## CD70, CD70 antigen in Sus scrofa

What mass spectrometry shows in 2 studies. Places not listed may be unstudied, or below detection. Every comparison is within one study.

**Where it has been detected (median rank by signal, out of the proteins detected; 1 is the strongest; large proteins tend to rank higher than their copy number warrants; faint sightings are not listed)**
- IPEC-J2 cells  no. 370 of 2000 (1 study)
- IPEC-J2 cells (Sus scrofa with Salmonella enterica)  no. 420 of 2100 (1 study)
- pancreatic ductal organoids  no. 4300 of 8300 (1 study)